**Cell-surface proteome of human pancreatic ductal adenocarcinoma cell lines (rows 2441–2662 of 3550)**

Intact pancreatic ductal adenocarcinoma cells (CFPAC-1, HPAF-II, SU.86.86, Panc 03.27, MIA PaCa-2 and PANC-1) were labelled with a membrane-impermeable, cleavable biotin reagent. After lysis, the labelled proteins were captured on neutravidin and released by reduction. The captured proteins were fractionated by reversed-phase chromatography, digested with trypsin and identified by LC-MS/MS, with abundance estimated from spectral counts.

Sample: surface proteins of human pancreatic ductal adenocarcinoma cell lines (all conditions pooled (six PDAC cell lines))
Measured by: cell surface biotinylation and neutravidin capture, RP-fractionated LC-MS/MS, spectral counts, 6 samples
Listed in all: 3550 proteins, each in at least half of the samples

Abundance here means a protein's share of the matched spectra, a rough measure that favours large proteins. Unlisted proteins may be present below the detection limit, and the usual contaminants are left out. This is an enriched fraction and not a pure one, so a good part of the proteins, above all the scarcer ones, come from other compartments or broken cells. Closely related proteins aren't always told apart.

| Gene | Protein name | Share (ppm) | Seen in | Annotated in |
| --- | --- | --- | --- | --- |
| PBDC1 | Protein PBDC1 | 34 | 6/6 |  |
| ASPSCR1 | Tether containing UBX domain for GLUT4 | 34 | 6/6 | endomembrane system and endoplasmic reticulum |
| FECH | Ferrochelatase, mitochondrial | 34 | 4/6 | mitochondrion |
| CMPK2 | UMP-CMP kinase 2, mitochondrial | 33 | 3/6 | mitochondrion |
| TAX1BP3 | Tax1-binding protein 3 | 33 | 5/6 | cytoplasm and nucleus |
| NT5DC3 | 5'-nucleotidase domain-containing protein 3 | 33 | 4/6 |  |
| TM7SF2 | Delta(14)-sterol reductase TM7SF2 | 33 | 6/6 | microsome membrane and endoplasmic reticulum |
| ABHD14B | Putative protein-lysine deacylase ABHD14B | 33 | 5/6 | cytoplasm and nucleus |
| AGTRAP | Type-1 angiotensin II receptor-associated protein | 33 | 6/6 | endoplasmic reticulum and Golgi |
| CDS2 | Phosphatidate cytidylyltransferase 2 | 33 | 6/6 | endoplasmic reticulum |
| CSTF2 | Cleavage stimulation factor subunit 2 | 33 | 4/6 | nucleus |
| TMBIM6 | Bax inhibitor 1 | 33 | 5/6 | endoplasmic reticulum |
| MARK3 | MAP/microtubule affinity-regulating kinase 3 | 33 | 4/6 | cell membrane and cell projection |
| IDUA | Alpha-L-iduronidase | 33 | 5/6 | lysosome |
| XRCC1 | DNA repair protein XRCC1 | 33 | 5/6 | nucleus and chromosome |
| MRPL15 | Large ribosomal subunit protein uL15m | 33 | 3/6 | mitochondrion |
| GSE1 | Genetic suppressor element 1 | 33 | 4/6 |  |
| PLPBP | Pyridoxal phosphate homeostasis protein | 33 | 5/6 |  |
| VAMP5 | Vesicle-associated membrane protein 5 | 33 | 5/6 | cell membrane and endomembrane system |
| ITFG1 | T-cell immunomodulatory protein | 33 | 6/6 | secreted and membrane |
| HS3ST1 | Heparan sulfate glucosamine 3-O-sulfotransferase 1 | 33 | 4/6 | Golgi |
| MRPS16 | Small ribosomal subunit protein bS16m | 33 | 6/6 | mitochondrion |
| MMP15 | Matrix metalloproteinase-15 | 33 | 5/6 | membrane |
| SLC25A10 | Mitochondrial dicarboxylate carrier | 33 | 6/6 | mitochondrion |
| RPAP1 | RNA polymerase II-associated protein 1 | 33 | 4/6 | nucleus |
| TRMT1 | tRNA (guanine(26)-N(2))-dimethyltransferase | 33 | 5/6 | mitochondrion and nucleus |
| FAHD1 | Oxaloacetate tautomerase FAHD1, mitochondrial | 33 | 5/6 | mitochondrion and cytoplasm |
| MLYCD | Malonyl-CoA decarboxylase, mitochondrial | 33 | 4/6 | cytoplasm and mitochondrion |
| DCAF8 | DDB1- and CUL4-associated factor 8 | 33 | 6/6 | nucleus and cytoplasm |
| SLC27A1 | Long-chain fatty acid transport protein 1 | 33 | 5/6 | cell membrane and endomembrane system |
| YLPM1 | YLP motif-containing protein 1 | 33 | 5/6 | nucleus |
| ABCD1 | ATP-binding cassette sub-family D member 1 | 33 | 5/6 | peroxisome and mitochondrion |
| NDUFB11 | NADH dehydrogenase [ubiquinone] 1 beta subcomplex subunit 11, mitochondrial | 33 | 5/6 | mitochondrion |
| ZNF511 | Zinc finger protein 511 | 33 | 5/6 | nucleus |
| MME | Neprilysin | 32 | 3/6 | cell membrane |
| ALKBH5 | RNA demethylase ALKBH5 | 32 | 5/6 | nucleus |
| ORC4 | Origin recognition complex subunit 4 | 32 | 5/6 | nucleus |
| PMM2 | Phosphomannomutase 2 | 32 | 6/6 | cytoplasm |
| FADS1 | Acyl-CoA (8-3)-desaturase | 32 | 5/6 | endoplasmic reticulum and mitochondrion |
| RMDN1 | Regulator of microtubule dynamics protein 1 | 32 | 5/6 | cytoplasm and cytoskeleton |
| AKR7A3 | Aldo-keto reductase family 7 member A3 | 32 | 4/6 | cytoplasm |
| MICU2 | Calcium uptake protein 2, mitochondrial | 32 | 5/6 | mitochondrion |
| LDAF1 | Lipid droplet assembly factor 1 | 32 | 5/6 | endoplasmic reticulum and lipid droplet |
| HIP1R | Huntingtin-interacting protein 1-related protein | 32 | 4/6 | cytoplasm and perinuclear region |
| NDUFB8 | NADH dehydrogenase [ubiquinone] 1 beta subcomplex subunit 8, mitochondrial | 32 | 6/6 | mitochondrion |
| SLC16A1 | Monocarboxylate transporter 1 | 32 | 5/6 | cell membrane and basolateral cell membrane |
| PNO1 | RNA-binding protein PNO1 | 32 | 5/6 | nucleus and nucleolus |
| RRM1 | Ribonucleoside-diphosphate reductase large subunit | 32 | 4/6 | cytoplasm |
| IFIT2 | Interferon-induced protein with tetratricopeptide repeats 2 | 32 | 4/6 | cytoplasm and endoplasmic reticulum |
| B4DLN1 | Mitochondrial dicarboxylate carrier | 32 | 3/6 |  |
| SGCE | Epsilon-sarcoglycan | 32 | 4/6 | cell membrane and sarcolemma |
| TTYH3 | Protein tweety homolog 3 | 32 | 6/6 | cell membrane |
| NELFCD | Negative elongation factor C/D | 32 | 4/6 | nucleus |
| CLUH | Clustered mitochondria protein homolog | 32 | 4/6 | cytoplasm and cytoplasmic granule |
| BMPR2 | Bone morphogenetic protein receptor type-2 | 31 | 5/6 | cell membrane |
| COL7A1 | Collagen alpha-1(VII) chain | 31 | 6/6 | secreted and extracellular space |
| TFAM | Transcription factor A, mitochondrial | 31 | 5/6 | mitochondrion |
| UBA7 | Ubiquitin-like modifier-activating enzyme 7 | 31 | 4/6 | cytoplasm and nucleus |
| PRCP | Lysosomal Pro-X carboxypeptidase | 31 | 4/6 | lysosome |
| RBM27 | RNA-binding protein 27 | 31 | 4/6 | cytoplasm and nucleus |
| RALA | Ras-related protein Ral-A | 31 | 4/6 | cell membrane and cleavage furrow |
| RRP1 | Ribosomal RNA processing protein 1 homolog A | 31 | 4/6 | nucleus and nucleolus |
| DYNC1I2 | Cytoplasmic dynein 1 intermediate chain 2 | 31 | 3/6 | cytoplasm and cytoskeleton |
| MT-ND4 | NADH-ubiquinone oxidoreductase chain 4 | 31 | 6/6 | mitochondrion |
| KIAA1671 | Uncharacterized protein KIAA1671 | 31 | 4/6 |  |
| ATOX1 | Copper transport protein ATOX1 | 31 | 4/6 |  |
| UBQLN2 | Ubiquilin-2 | 31 | 4/6 | cytoplasm and nucleus |
| ARID1A | AT-rich interactive domain-containing protein 1A | 31 | 3/6 | nucleus |
| MAPK14 | Mitogen-activated protein kinase 14 | 31 | 4/6 | cytoplasm and nucleus |
| IL1RAP | Interleukin-1 receptor accessory protein | 31 | 3/6 | cell membrane and secreted |
| KLC1 | Kinesin light chain 1 | 31 | 5/6 | cell projection and growth cone |
| GRIPAP1 | GRIP1-associated protein 1 | 31 | 4/6 | early endosome membrane and recycling endosome membrane |
| NCAPH | Condensin complex subunit 2 | 31 | 4/6 | nucleus and cytoplasm |
| RNASET2 | Ribonuclease T2 | 31 | 5/6 | secreted and lysosome |
| FKBP10 | Peptidyl-prolyl cis-trans isomerase FKBP10 | 31 | 3/6 | endoplasmic reticulum |
| BAG2 | BAG family molecular chaperone regulator 2 | 31 | 5/6 |  |
| IL13RA1 | Interleukin-13 receptor subunit alpha-1 | 31 | 3/6 | membrane |
| CTPS1 | CTP synthase 1 | 31 | 5/6 | cytoplasm and cytosol |
| LRRC40 | Leucine-rich repeat-containing protein 40 | 31 | 5/6 |  |
| SH3BGRL | Adapter SH3BGRL | 31 | 4/6 | cytoplasm and cytosol |
| MIER1 | Mesoderm induction early response protein 1 | 31 | 4/6 | nucleus and cytoplasm |
| AGPAT1 | 1-acyl-sn-glycerol-3-phosphate acyltransferase alpha | 30 | 6/6 | endoplasmic reticulum |
| PARD3 | Partitioning defective 3 homolog | 30 | 4/6 | cytoplasm and endomembrane system |
| UBA3 | NEDD8-activating enzyme E1 catalytic subunit | 30 | 4/6 |  |
| HSD17B7 | 3-keto-steroid reductase/17-beta-hydroxysteroid dehydrogenase 7 | 30 | 4/6 | endoplasmic reticulum |
| RPAP3 | RNA polymerase II-associated protein 3 | 30 | 4/6 |  |
| RSF1 | Remodeling and spacing factor 1 | 30 | 6/6 | nucleus |
| ALOX5 | Polyunsaturated fatty acid 5-lipoxygenase | 30 | 4/6 | cytoplasm and nucleus |
| PACC1 | Proton-activated chloride channel | 30 | 4/6 | cell membrane |
| DUSP3 | Dual specificity protein phosphatase 3 | 30 | 5/6 | nucleus and cytoplasm |
| ROCK2 | Rho-associated protein kinase 2 | 30 | 4/6 | cytoplasm and cell membrane |
| CUL1 | Cullin-1 | 30 | 5/6 |  |
| AKR1B10 | Aldo-keto reductase family 1 member B10 | 30 | 4/6 | lysosome and secreted |
| MYG1 | MYG1 exonuclease | 30 | 4/6 | nucleus and nucleoplasm |
| SDSL | Serine dehydratase-like | 30 | 4/6 |  |
| CHCHD1 | Small ribosomal subunit protein mS37 | 30 | 6/6 | mitochondrion and nucleus |
| LRWD1 | Leucine-rich repeat and WD repeat-containing protein 1 | 30 | 3/6 | nucleus and chromosome |
| MRPL30 | Large ribosomal subunit protein uL30m | 30 | 4/6 | mitochondrion |
| SEC22A | Vesicle-trafficking protein SEC22a | 30 | 4/6 | endoplasmic reticulum |
| RPS19BP1 | Active regulator of SIRT1 | 30 | 6/6 | nucleus and nucleolus |
| C19orf25 | UPF0449 protein C19orf25 | 30 | 4/6 |  |
| PFKM | ATP-dependent 6-phosphofructokinase, muscle type | 30 | 3/6 | cytoplasm |
| DDX23 | Probable ATP-dependent RNA helicase DDX23 | 30 | 3/6 | nucleus and chromosome |
| HLA-E | HLA class I histocompatibility antigen, alpha chain E | 30 | 3/6 | cell membrane and Golgi |
| IGLL5 | Immunoglobulin lambda-like polypeptide 5 | 30 | 4/6 | secreted |
| PGM3 | Phosphoacetylglucosamine mutase | 30 | 4/6 |  |
| RAB5A | Ras-related protein Rab-5A | 30 | 4/6 | cell membrane and early endosome membrane |
| POLB | DNA polymerase beta | 30 | 4/6 | nucleus and cytoplasm |
| GOLGB1 | Golgin subfamily B member 1 | 30 | 3/6 | Golgi |
| MRM2 | rRNA methyltransferase 2, mitochondrial | 30 | 4/6 | mitochondrion |
| GSTT2 | Glutathione S-transferase theta-2 | 30 | 3/6 | cytoplasm and cytosol |
| MGST2 | Microsomal glutathione S-transferase 2 | 30 | 6/6 | endoplasmic reticulum and microsome membrane |
| RALB | Ras-related protein Ral-B | 30 | 5/6 | cell membrane and midbody |
| TXNIP | Thioredoxin-interacting protein | 30 | 5/6 | cytoplasm and nucleus |
| CDIPT | CDP-diacylglycerol--inositol 3-phosphatidyltransferase | 30 | 6/6 | endoplasmic reticulum and cell membrane |
| GAMT | Guanidinoacetate N-methyltransferase | 30 | 4/6 |  |
| EMC4 | ER membrane protein complex subunit 4 | 29 | 6/6 | endoplasmic reticulum |
| RRP7A | Ribosomal RNA-processing protein 7 homolog A | 29 | 4/6 | nucleus and nucleolus |
| TMED1 | Transmembrane emp24 domain-containing protein 1 | 29 | 3/6 | cell membrane and endoplasmic reticulum |
| BCL7C | B-cell CLL/lymphoma 7 protein family member C | 29 | 5/6 |  |
| RAB25 | Ras-related protein Rab-25 | 29 | 5/6 | cell membrane and cytoplasmic vesicle |
| RABL3 | Rab-like protein 3 | 29 | 4/6 |  |
| MAP2K3 | Dual specificity mitogen-activated protein kinase kinase 3 | 29 | 4/6 |  |
| SGTA | Small glutamine-rich tetratricopeptide repeat-containing protein alpha | 29 | 5/6 | cytoplasm and nucleus |
| PHF5A | PHD finger-like domain-containing protein 5A | 29 | 5/6 | nucleus |
| CTBP2 | C-terminal-binding protein 2 | 29 | 4/6 | nucleus and synapse |
| FOXK2 | Forkhead box protein K2 | 29 | 4/6 | nucleus and cytoplasm |
| GPRC5C | G-protein coupled receptor family C group 5 member C | 29 | 4/6 | cell membrane and cytoplasmic vesicle membrane |
| RRS1 | Ribosome biogenesis regulatory protein homolog | 29 | 5/6 | nucleus and nucleolus |
| ERLIN1 | Erlin-1 | 29 | 5/6 | endoplasmic reticulum |
| ABHD11 | sn-1-specific diacylglycerol lipase ABHD11 | 29 | 4/6 | mitochondrion |
| H2AX | Histone H2AX | 29 | 4/6 | nucleus and chromosome |
| FZD6 | Frizzled-6 | 29 | 4/6 | membrane and cell membrane |
| NFKB2 | Nuclear factor NF-kappa-B p100 subunit | 29 | 3/6 | nucleus and cytoplasm |
| PADI2 | Protein-arginine deiminase type-2 | 29 | 4/6 | cytoplasm |
| BPHL | Serine hydrolase BPHL | 29 | 4/6 | mitochondrion |
| TP53RK | EKC/KEOPS complex subunit TP53RK | 29 | 5/6 | cytoplasm and nucleus |
| PRPF40A | Pre-mRNA-processing factor 40 homolog A | 29 | 4/6 | nucleus |
| CASP7 | Caspase-7 | 29 | 4/6 | cytoplasm and cytosol |
| COA5 | Cytochrome c oxidase assembly factor 5 | 29 | 5/6 |  |
| DGKA | Diacylglycerol kinase alpha | 29 | 4/6 | cytoplasm and cytosol |
| CUSTOS | Protein CUSTOS | 29 | 4/6 | nucleus |
| MAN1A2 | Mannosyl-oligosaccharide 1,2-alpha-mannosidase IB | 29 | 5/6 | Golgi |
| COX7A2 | Cytochrome c oxidase subunit 7A2, mitochondrial | 29 | 5/6 | mitochondrion |
| YKT6 | Synaptobrevin homolog YKT6 | 29 | 6/6 | cytoplasm and cytosol |
| SULT1A3 | Sulfotransferase 1A3 | 29 | 3/6 | cytoplasm |
| VANGL1 | Vang-like protein 1 | 29 | 5/6 | cell membrane |
| MAP7 | Ensconsin | 29 | 3/6 | cytoplasm and perinuclear region |
| TP53I3 | Quinone oxidoreductase PIG3 | 29 | 3/6 |  |
| COQ5 | 2-methoxy-6-polyprenyl-1,4-benzoquinol methylase, mitochondrial | 29 | 4/6 | mitochondrion |
| OGT | UDP-N-acetylglucosamine--peptide N-acetylglucosaminyltransferase 110 kDa subunit | 29 | 5/6 | nucleus and cytoplasm |
| NUBP2 | Cytosolic Fe-S cluster assembly factor NUBP2 | 29 | 5/6 | nucleus and cytoplasm |
| MAD1L1 | Mitotic spindle assembly checkpoint protein MAD1 | 29 | 5/6 | nucleus and chromosome |
| APOE | Apolipoprotein E | 28 | 4/6 | secreted and extracellular space |
| ALG9 | Alpha-1,2-mannosyltransferase ALG9 | 28 | 5/6 | endoplasmic reticulum |
| MTOR | Serine/threonine-protein kinase mTOR | 28 | 5/6 | lysosome and endoplasmic reticulum |
| DDX47 | Probable ATP-dependent RNA helicase DDX47 | 28 | 4/6 | nucleus and nucleolus |
| SEC24D | Protein transport protein Sec24D | 28 | 5/6 | cytoplasmic vesicle and copii-coated vesicle membrane |
| MICALL2 | MICAL-like protein 2 | 28 | 5/6 | cell membrane and cell junction |
| WLS | Protein wntless homolog | 28 | 5/6 | Golgi and cytoplasmic vesicle membrane |
| FKBP1A | Peptidyl-prolyl cis-trans isomerase FKBP1A | 28 | 3/6 | cytoplasm and cytosol |
| SDC1 | Syndecan-1 | 28 | 3/6 | membrane and secreted |
| UGP2 | UTP--glucose-1-phosphate uridylyltransferase | 28 | 3/6 | cytoplasm |
| DHODH | Dihydroorotate dehydrogenase (quinone), mitochondrial | 28 | 4/6 | mitochondrion |
| PSMB2 | Proteasome subunit beta type-2 | 28 | 3/6 | cytoplasm and nucleus |
| CHCHD2P9 | Putative coiled-coil-helix-coiled-coil-helix domain-containing protein CHCHD2P9, mitochondrial | 28 | 6/6 | mitochondrion |
| NUP62 | Nuclear pore glycoprotein p62 | 28 | 4/6 | nucleus and nuclear pore complex |
| CDC42SE2 | CDC42 small effector protein 2 | 28 | 5/6 | cytoplasm and cytoskeleton |
| STAMBP | STAM-binding protein | 28 | 5/6 | nucleus and membrane |
| DNAJC2 | DnaJ homolog subfamily C member 2 | 28 | 6/6 | nucleus and cytoplasm |
| GALNT3 | Polypeptide N-acetylgalactosaminyltransferase 3 | 28 | 4/6 | Golgi |
| ALDH4A1 | Delta-1-pyrroline-5-carboxylate dehydrogenase, mitochondrial | 28 | 5/6 | mitochondrion |
| PMVK | Phosphomevalonate kinase | 28 | 5/6 | cytoplasm and cytosol |
| MRPL49 | Large ribosomal subunit protein mL49 | 28 | 5/6 | mitochondrion |
| HYAL2 | Hyaluronidase-2 | 28 | 4/6 | cell membrane |
| RPL35A | Large ribosomal subunit protein eL33 | 28 | 4/6 | cytoplasm |
| TYRO3 | Tyrosine-protein kinase receptor TYRO3 | 28 | 5/6 | cell membrane |
| VPS28 | Vacuolar protein sorting-associated protein 28 homolog | 28 | 5/6 | cell membrane and late endosome membrane |
| POFUT2 | GDP-fucose protein O-fucosyltransferase 2 | 28 | 5/6 | endoplasmic reticulum and Golgi |
| SNRNP40 | U5 small nuclear ribonucleoprotein 40 kDa protein | 28 | 4/6 | nucleus |
| SUGP1 | SURP and G-patch domain-containing protein 1 | 28 | 5/6 | nucleus |
| FERMT1 | Fermitin family homolog 1 | 28 | 4/6 | cytoplasm and cytoskeleton |
| LSM14B | Protein LSM14 homolog B | 28 | 5/6 | cytoplasm and cytoplasmic ribonucleoprotein granule |
| AP3B1 | AP-3 complex subunit beta-1 | 28 | 6/6 | cytoplasmic vesicle and clathrin-coated vesicle membrane |
| DAXX | Death domain-associated protein 6 | 28 | 5/6 | cytoplasm and nucleus |
| TSSC4 | U5 small nuclear ribonucleoprotein TSSC4 | 28 | 4/6 | nucleus and cytoplasm |
| SBK1 | Serine/threonine-protein kinase SBK1 | 28 | 5/6 | cytoplasm |
| VBP1 | Prefoldin subunit 3 | 28 | 4/6 | cytoplasm and nucleus |
| FMR1 | Fragile X messenger ribonucleoprotein 1 | 28 | 4/6 | cytoplasm and cytoplasmic ribonucleoprotein granule |
| ZNF598 | E3 ubiquitin-protein ligase ZNF598 | 28 | 4/6 | cytoplasm and cytosol |
| SSH3 | Protein phosphatase Slingshot homolog 3 | 27 | 4/6 | cytoplasm and cytoskeleton |
| RBMS1 | RNA-binding motif, single-stranded-interacting protein 1 | 27 | 6/6 | nucleus |
| ZFAND5 | AN1-type zinc finger protein 5 | 27 | 5/6 | cytoplasm |
| SGPP1 | Sphingosine-1-phosphate phosphatase 1 | 27 | 5/6 | endoplasmic reticulum and cell membrane |
| SDHAF2 | Succinate dehydrogenase assembly factor 2, mitochondrial | 27 | 5/6 | mitochondrion |
| PFDN1 | Prefoldin subunit 1 | 27 | 4/6 |  |
| COL5A2 | Collagen alpha-2(V) chain | 27 | 3/6 | secreted and extracellular space |
| SPCS1 | Signal peptidase complex subunit 1 | 27 | 4/6 | endoplasmic reticulum |
| MIDEAS | Mitotic deacetylase-associated SANT domain protein | 27 | 5/6 | nucleus |
| MIEF1 | Mitochondrial ribosome and complex I assembly factor AltMIEF1 | 27 | 5/6 | mitochondrion |
| TBC1D10A | TBC1 domain family member 10A | 27 | 5/6 | cell projection and microvillus |
| LAGE3 | EKC/KEOPS complex subunit LAGE3 | 27 | 5/6 | cytoplasm and nucleus |
| PTPRE | Receptor-type tyrosine-protein phosphatase epsilon | 27 | 5/6 | cell membrane and cytoplasm |
| CORO7 | Coronin-7 | 27 | 5/6 | Golgi and cytoplasmic vesicle |
| NXN | Nucleoredoxin | 27 | 4/6 | cytoplasm and cytosol |
| PPP6R3 | Serine/threonine-protein phosphatase 6 regulatory subunit 3 | 27 | 4/6 | cytoplasm and nucleus |
| TPX2 | Targeting protein for Xklp2 | 27 | 3/6 | nucleus and cytoplasm |
| RBM39 | RNA-binding protein 39 | 27 | 5/6 | nucleus |
| BRIX1 | Ribosome biogenesis protein BRX1 homolog | 27 | 5/6 | nucleus and nucleolus |
| MANBA | Beta-mannosidase | 27 | 4/6 | lysosome |
| ATG7 | Ubiquitin-like modifier-activating enzyme ATG7 | 27 | 4/6 | cytoplasm and preautophagosomal structure |
| PAPOLA | Poly(A) polymerase alpha | 27 | 4/6 | cytoplasm and nucleus |
| MRPS15 | Small ribosomal subunit protein uS15m | 27 | 5/6 | mitochondrion |
| ACADS | Short-chain specific acyl-CoA dehydrogenase, mitochondrial | 27 | 5/6 | mitochondrion |
| ECHDC1 | Ethylmalonyl-CoA decarboxylase | 27 | 5/6 | cytoplasm and cytosol |
| BLOC1S5 | Biogenesis of lysosome-related organelles complex 1 subunit 5 | 27 | 5/6 |  |
| STRA6 | Receptor for retinol uptake STRA6 | 27 | 4/6 | cell membrane |
| SH3BGRL2 | SH3 domain-binding glutamic acid-rich-like protein 2 | 27 | 3/6 | nucleus |
| OXSR1 | Serine/threonine-protein kinase OSR1 | 27 | 6/6 | cytoplasm |
| DGAT1 | Diacylglycerol O-acyltransferase 1 | 27 | 5/6 | endoplasmic reticulum |
| TMTC3 | Protein O-mannosyl-transferase TMTC3 | 27 | 5/6 | membrane and endoplasmic reticulum |
| MRPL48 | Large ribosomal subunit protein mL48 | 27 | 4/6 | mitochondrion |